PG 18:2_22:6

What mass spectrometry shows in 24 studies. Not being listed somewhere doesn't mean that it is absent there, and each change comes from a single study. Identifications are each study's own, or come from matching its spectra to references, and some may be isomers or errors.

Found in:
- liver (Mus musculus)	7 studies
- left ventricle (Homo sapiens)	2 studies
- ear skin (Mus musculus)	2 studies
- feces (Mus musculus)	2 studies
- 17CM98 cells (Canis lupus familiaris)	1 study
- Abram cells (Canis lupus familiaris)	1 study
- Angus cells (Canis lupus familiaris)	1 study
- Bliley cells (Canis lupus familiaris)	1 study
- CML10C2 cells (Canis lupus familiaris)	1 study
- CML6M cells (Canis lupus familiaris)	1 study
- CMT12 cells (Canis lupus familiaris)	1 study
- CMT27 cells (Canis lupus familiaris)	1 study
- CTAC cells (Canis lupus familiaris)	1 study
- Cindy-HSA cells (Canis lupus familiaris)	1 study
- D17 cells (Canis lupus familiaris)	1 study
- DH82 cells (Canis lupus familiaris)	1 study
- Den-HSA cells (Canis lupus familiaris)	1 study
- Gracie cells (Canis lupus familiaris)	1 study
- HMPOS cells (Canis lupus familiaris)	1 study
- Jones cells (Canis lupus familiaris)	1 study
- McKinley cells (Canis lupus familiaris)	1 study
- Moresco cells (Canis lupus familiaris)	1 study
- Nike cells (Canis lupus familiaris)	1 study
- OS24 cells (Canis lupus familiaris)	1 study
- OSA8 cells (Canis lupus familiaris)	1 study
- PARKS cells (Canis lupus familiaris)	1 study
- SB cells (Canis lupus familiaris)	1 study
- STSA-1 cells (Canis lupus familiaris)	1 study
- Tyler1 cells (Canis lupus familiaris)	1 study
- Tyler2 cells (Canis lupus familiaris)	1 study
- Yamane cells (Canis lupus familiaris)	1 study
- skeletal muscle (Danio rerio)	1 study
- A549 cells (Homo sapiens)	1 study
- A549 cells (Homo sapiens with Rickettsia parkeri)	1 study
- feces (Homo sapiens)	1 study
- aortic valve (Homo sapiens)	1 study
- RCC4 cells (Homo sapiens)	1 study
- MCF10A cells (Homo sapiens)	1 study
- adrenal gland (Mus musculus)	1 study
- brown adipose tissue (Mus musculus)	1 study
- kidney (Mus musculus)	1 study
- skeletal muscle (Mus musculus)	1 study
- small intestine (Mus musculus)	1 study
- testis (Mus musculus)	1 study
- white adipose tissue (Mus musculus)	1 study
- lung airways (Mus musculus)	1 study
- lung (Mus musculus)	1 study
- lung (Mus musculus with Mycobacterium tuberculosis)	1 study
- adipose tissue (Mus musculus)	1 study
- blood plasma (Mus musculus)	1 study
- heart (Mus musculus)	1 study
- liver tumor (Mus musculus)	1 study
- heart (Rattus norvegicus)	1 study
- kidney (Rattus norvegicus)	1 study
- lung (Rattus norvegicus)	1 study
- liver (Rattus norvegicus)	1 study
- brown adipose tissue (Rattus norvegicus)	1 study

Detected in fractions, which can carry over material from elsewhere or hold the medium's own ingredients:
- heart, mitochondria (Mus musculus)	1 study
- skeletal muscle, mitochondria (Mus musculus)	1 study

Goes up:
- tricuspid aortic valve tissue from female patients with fibro-calcific aortic valve disease | calcific vs mildly diseased section | 2x (n=6)
- tricuspid aortic valve tissue from male patients with fibro-calcific aortic valve disease | calcific vs mildly diseased section | 1.9x (n=8)
- ear skin of mice at 10 weeks of age | Spade vs wild type at 10 weeks | 2.8x (n=3)
- liver of 8-10 week old male C57BL/6J mice | Fads2 knockout vs wild type | 2.3x (n=3)
- lung of adult female BALB/c mice | 12 weeks after Mycobacterium tuberculosis infection vs uninfected | 2.1x (n=5)
- lung of adult female BALB/c mice | 4 weeks after Mycobacterium tuberculosis infection vs uninfected | 1.7x (n=6)
- microdissected lung airways of adult female BALB/c mice | house dust mite sensitization vs saline, filtered air | 1.9x (n=8)
- microdissected lung airways of adult male BALB/c mice | house dust mite sensitization vs saline, filtered air | 2.1x (n=8)
- human MCF-10A mammary epithelial cells | omega-6/omega-3 ratio 10:1 vs 1:1 supplementation, in PIK3CA H1047R/+ cells | 2.5x (n=5)
- testis of 8-10 week old male C57BL/6J mice | Fads2 knockout vs wild type | 7.2x (n=3)